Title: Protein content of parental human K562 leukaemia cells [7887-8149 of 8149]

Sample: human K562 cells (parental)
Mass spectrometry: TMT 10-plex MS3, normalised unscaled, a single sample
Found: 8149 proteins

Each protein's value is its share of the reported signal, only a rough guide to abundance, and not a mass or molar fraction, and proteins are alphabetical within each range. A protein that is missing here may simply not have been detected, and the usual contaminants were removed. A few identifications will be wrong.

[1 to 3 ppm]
Gene	Protein name
ABCA1	Phospholipid-transporting ATPase ABCA1
ABCC10	ATP-binding cassette sub-family C member 10
ABCG2	Broad substrate specificity ATP-binding cassette transporter ABCG2
AC068896.1	
AC092329.3	
AC105001.2	
ACAP3	Arf-GAP with coiled-coil, ANK repeat and PH domain-containing protein 3
ADCY9	Adenylate cyclase type 9
AHNAK2	Protein AHNAK2
AKAP5	A-kinase anchor protein 5
AMOT	Angiomotin
ANKRD10	Ankyrin repeat domain-containing protein 10
ANKRD13D	Ankyrin repeat domain-containing protein 13D
ANTXR1	Anthrax toxin receptor 1
ARHGAP23	Rho GTPase-activating protein 23
ARID5A	AT-rich interactive domain-containing protein 5A
ARMC5	Armadillo repeat-containing protein 5
ARMC9	LisH domain-containing protein ARMC9
ASPHD2	Aspartate beta-hydroxylase domain-containing protein 2
ASXL3	Putative Polycomb group protein ASXL3
ATG16L2	Protein Atg16l2
ATP8B2	Phospholipid-transporting ATPase ID
AUTS2	Autism susceptibility gene 2 protein
BEND5	BEN domain-containing protein 5
BX276092.9	
C1orf21	Uncharacterized protein C1orf21
C2CD3	C2 domain-containing protein 3
C9orf72	Guanine nucleotide exchange factor C9orf72
CABLES1	CDK5 and ABL1 enzyme substrate 1
CBARP	Voltage-dependent calcium channel beta subunit-associated regulatory protein
CCDC168	Leucine-rich repeat transmembrane protein CCDC168
CCNE2	G1/S-specific cyclin-E2
CCNQ	Cyclin-Q
CCSAP	Centriole, cilia and spindle-associated protein
CDK14	Cyclin-dependent kinase 14
CDKN1A	Cyclin-dependent kinase inhibitor 1
CEP126	Centrosomal protein of 126 kDa
CERS4	Ceramide synthase 4
CLTCL1	Clathrin heavy chain 2
CMTM7	CKLF-like MARVEL transmembrane domain-containing protein 7
COL6A1	Collagen alpha-1(VI) chain
COLEC11	Collectin-11
CTNNB1	Catenin beta-1
DCLRE1C	Protein artemis
DISC1	Disrupted in schizophrenia 1 protein
DPF3	Zinc finger protein DPF3
DUSP22	Dual specificity protein phosphatase 22
DUSP7	Dual specificity protein phosphatase 7
DZIP3	E3 ubiquitin-protein ligase DZIP3
E2F2	Transcription factor E2F2
EFCAB7	EF-hand calcium-binding domain-containing protein 7
ENDOV	Endonuclease V
ENPP3	Ectonucleotide pyrophosphatase/phosphodiesterase family member 3
ERCC6L2	DNA excision repair protein ERCC-6-like 2
FAM109B	family with sequence similarity 109 member B
FAM171A2	Protein FAM171A2
FAM69B	family with sequence similarity 69 member B
FANCC	Fanconi anemia group C protein
FBLN1	Fibulin-1
FBXO31	F-box only protein 31
FBXO33	F-box only protein 33
FGD4	FYVE, RhoGEF and PH domain-containing protein 4
FGD6	FYVE, RhoGEF and PH domain-containing protein 6
FOXN3	Forkhead box protein N3
GDPD5	Glycerophosphodiester phosphodiesterase domain-containing protein 5
GJC1	Gap junction gamma-1 protein
GPAM	Glycerol-3-phosphate acyltransferase 1, mitochondrial
GPATCH3	G patch domain-containing protein 3
GPD1	Glycerol-3-phosphate dehydrogenase [NAD(+)], cytoplasmic
GPR155	Lysosomal cholesterol signaling protein
GRK3	G protein-coupled receptor kinase 3
HEXDC	hexosaminidase D
HYI	Putative hydroxypyruvate isomerase
ICK	intestinal cell kinase
IL2RG	Cytokine receptor common subunit gamma
ITPKB	Inositol-trisphosphate 3-kinase B
JDP2	Jun dimerization protein 2
JRKL	Jerky protein homolog-like
KANK1	KN motif and ankyrin repeat domain-containing protein 1
KIAA0040	Uncharacterized protein KIAA0040
KIAA1147	
KIAA1958	Uncharacterized protein KIAA1958
KIF2B	Kinesin-like protein KIF2B
KIF5C	Kinesin heavy chain isoform 5C
KLHL25	Kelch-like protein 25
LRP8	Low-density lipoprotein receptor-related protein 8
LRRK1	Leucine-rich repeat serine/threonine-protein kinase 1
LZTS3	Leucine zipper putative tumor suppressor 3
MANEA	Glycoprotein endo-alpha-1,2-mannosidase
MBNL2	Muscleblind-like protein 2
MBTPS1	Membrane-bound transcription factor site-1 protease
MMP24OS	Protein MMP24OS
MSANTD4	Myb/SANT-like DNA-binding domain-containing protein 4
MSH5-SAPCD1	MSH5-SAPCD1 readthrough (NMD candidate)
MTF1	Metal regulatory transcription factor 1
N4BP2L1	NEDD4-binding protein 2-like 1
N4BP2L2	NEDD4-binding protein 2-like 2
NFE2L1	Endoplasmic reticulum membrane sensor NFE2L1
NHSL1	NHS-like protein 1
NIPA2	Magnesium transporter NIPA2
NYNRIN	Protein NYNRIN
OAS1	2'-5'-oligoadenylate synthase 1
ORAI2	Protein orai-2
ORMDL3	ORM1-like protein 3
OXCT2	Succinyl-CoA:3-ketoacid coenzyme A transferase 2, mitochondrial
P4HTM	Transmembrane prolyl 4-hydroxylase
PCGF2	Polycomb group RING finger protein 2
PDGFRB	Platelet-derived growth factor receptor beta
PELI2	E3 ubiquitin-protein ligase pellino homolog 2
PIGW	Glucosaminyl-phosphatidylinositol-acyltransferase PIGW
PKD2	Polycystin-2
PLCH1	1-phosphatidylinositol 4,5-bisphosphate phosphodiesterase eta-1
PLD2	Phospholipase D2
PLEKHG2	Pleckstrin homology domain-containing family G member 2
POLI	DNA polymerase iota
POMT2	Protein O-mannosyl-transferase 2
POSTN	Periostin
POU2AF1	POU domain class 2-associating factor 1
PPL	Periplakin
PPM1L	Protein phosphatase 1L
PRELID3B	PRELI domain containing protein 3B
PSD3	PH and SEC7 domain-containing protein 3
R3HDM2	R3H domain-containing protein 2
RAB11FIP2	Rab11 family-interacting protein 2
RBAK	RB-associated KRAB zinc finger protein
RETREG1	Reticulophagy regulator 1
RPGRIP1L	Protein fantom
SCML4	Sex comb on midleg-like protein 4
SEC61G	Protein transport protein Sec61 subunit gamma
SGK3	Serine/threonine-protein kinase Sgk3
SIPA1L3	Signal-induced proliferation-associated 1-like protein 3
SLC16A7	Monocarboxylate transporter 2
SLC25A39	Mitochondrial glutathione transporter SLC25A39
SLC2A4	Solute carrier family 2, facilitated glucose transporter member 4
SLC45A4	Solute carrier family 45 member 4
SLX4IP	Protein SLX4IP
SMUG1	Single-strand selective monofunctional uracil DNA glycosylase
SNX24	Sorting nexin-24
SPATA13	Spermatogenesis-associated protein 13
SPATA24	Spermatogenesis-associated protein 24
ST6GALNAC4	Alpha-N-acetyl-neuraminyl-2,3-beta-galactosyl-1,3-N-acetyl-galactosaminide alpha-2,6-sialyltransferase
ST8SIA4	CMP-N-acetylneuraminate-poly-alpha-2,8-sialyltransferase
STK17A	Serine/threonine-protein kinase 17A
SUSD1	Sushi domain-containing protein 1
TACC2	Transforming acidic coiled-coil-containing protein 2
TANC1	Protein TANC1
TBCEL	Tubulin-specific chaperone cofactor E-like protein
TFPT	TCF3 fusion partner
TGFBR3	Transforming growth factor beta receptor type 3
THBS1	Thrombospondin-1
THBS4	Thrombospondin-4
TKTL1	Transketolase-like protein 1
TMEM101	Transmembrane protein 101
TMEM256	Transmembrane protein 256
TMEM268	Transmembrane protein 268
TNFAIP8L1	Tumor necrosis factor alpha-induced protein 8-like protein 1
TNFSF9	Tumor necrosis factor ligand superfamily member 9
TNS1	Tensin-1
TOB2	Protein Tob2
TOR2A	torsin family 2 member A
TP53I11	Tumor protein p53-inducible protein 11
TPST1	Protein-tyrosine sulfotransferase 1
TRAF3IP3	TRAF3-interacting JNK-activating modulator
TRAK2	Trafficking kinesin-binding protein 2
TRIM13	E3 ubiquitin-protein ligase TRIM13
TRIM35	E3 ubiquitin-protein ligase TRIM35
TRIM9	E3 ubiquitin-protein ligase TRIM9
TUSC2	Tumor suppressor candidate 2
TXLNB	Beta-taxilin
UACA	Uveal autoantigen with coiled-coil domains and ankyrin repeats
ULBP3	UL16-binding protein 3
ULK1	Serine/threonine-protein kinase ULK1
USP2	Ubiquitin carboxyl-terminal hydrolase 2
USP9Y	Ubiquitin carboxyl-terminal hydrolase 9Y
VCPKMT	Protein N-lysine methyltransferase METTL21D
VDR	Vitamin D3 receptor
VPREB3	Pre-B lymphocyte protein 3
WFS1	Wolframin
WWP1	NEDD4-like E3 ubiquitin-protein ligase WWP1
ZBED8	zinc finger BED-type containing 8
ZBTB12	Zinc finger and BTB domain-containing protein 12
ZC3H11B	Zinc finger CCCH domain-containing protein 11B
ZDHHC18	Palmitoyltransferase ZDHHC18
ZKSCAN3	Zinc finger protein with KRAB and SCAN domains 3
ZNF20	Zinc finger protein 20
ZNF213	Zinc finger protein 213
ZNF219	Zinc finger protein 219
ZNF235	Zinc finger protein 235
ZNF250	Zinc finger protein 250
ZNF263	Zinc finger protein 263
ZNF274	Neurotrophin receptor-interacting factor homolog
ZNF296	Zinc finger protein 296
ZNF337	Zinc finger protein 337
ZNF33A	Zinc finger protein 33A
ZNF383	Zinc finger protein 383
ZNF394	Zinc finger protein 394
ZNF419	Zinc finger protein 419
ZNF480	Zinc finger protein 480
ZNF529	Zinc finger protein 529
ZNF544	Zinc finger protein 544
ZNF562	Zinc finger protein 562
ZNF565	Zinc finger protein 565
ZNF600	Zinc finger protein 600
ZNF614	Zinc finger protein 614
ZNF805	Zinc finger protein 805
ZNRF1	E3 ubiquitin-protein ligase ZNRF1
ZSWIM1	Zinc finger SWIM domain-containing protein 1

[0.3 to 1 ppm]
Gene name	Description
ARHGAP44	Rho GTPase-activating protein 44
ARHGEF17	Rho guanine nucleotide exchange factor 17
BORA	Protein aurora borealis
BRDT	Bromodomain testis-specific protein
CCDC136	Coiled-coil domain-containing protein 136
CDC42BPG	Serine/threonine-protein kinase MRCK gamma
CHST15	Carbohydrate sulfotransferase 15
CSRNP2	Cysteine/serine-rich nuclear protein 2
DEPTOR	DEP domain-containing mTOR-interacting protein
DNAH8	Dynein axonemal heavy chain 8
EEF2KMT	Protein-lysine N-methyltransferase EEF2KMT
EIF4EBP3	Eukaryotic translation initiation factor 4E-binding protein 3
FAM199X	Protein FAM199X
GFPT2	Glutamine--fructose-6-phosphate aminotransferase [isomerizing] 2
GIMAP4	GTPase IMAP family member 4
ID1	DNA-binding protein inhibitor ID-1
KLHDC2	Kelch domain-containing protein 2
LAMC1	Laminin subunit gamma-1
LRP4	Low-density lipoprotein receptor-related protein 4
MYL1	Myosin light chain 1/3, skeletal muscle isoform
MYORG	Myogenesis-regulating glycosidase
PER1	Period circadian protein homolog 1
PIDD1	p53-induced death domain protein 1
PKIG	cAMP-dependent protein kinase inhibitor gamma
PNMA1	Paraneoplastic antigen Ma1
PPDPF	Pancreatic progenitor cell differentiation and proliferation factor
PRUNE2	Protein prune homolog 2
PTPRD	Receptor-type tyrosine-protein phosphatase delta
REV1	DNA repair protein REV1
RGS20	Regulator of G-protein signaling 20
RHOB	Rho-related GTP-binding protein RhoB
RHOF	Rho-related GTP-binding protein RhoF
RIMS2	Regulating synaptic membrane exocytosis protein 2
RNF135	E3 ubiquitin-protein ligase RNF135
SLC16A2	Monocarboxylate transporter 8
SLC25A14	Brain mitochondrial carrier protein 1
TBL1Y	F-box-like/WD repeat-containing protein TBL1Y
TCHH	Trichohyalin
TKTL2	Transketolase-like protein 2
TP53	Cellular tumor antigen p53
TSPYL6	Testis-specific Y-encoded-like protein 6
UGGT2	UDP-glucose:glycoprotein glucosyltransferase 2
ZNF239	Zinc finger protein 239
ZNF304	Zinc finger protein 304
ZNF331	Zinc finger protein 331
ZNF667	Zinc finger protein 667

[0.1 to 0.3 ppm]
Gene or accession	Name
CD180	CD180 antigen
CTAGE15	cTAGE family member 15
DNAJA4	DnaJ homolog subfamily A member 4
GENCDS_ENST00000356688.8	septin 10
GOLGA6L6	Golgin subfamily A member 6-like protein 6
HYDIN	Hydrocephalus-inducing protein homolog
SNX32	Sorting nexin-32
UNC13C	Protein unc-13 homolog C

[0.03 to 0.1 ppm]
Gene	Protein name
ERC2	ERC protein 2

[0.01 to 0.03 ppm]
Gene	Name
MAGEB5	Melanoma-associated antigen B5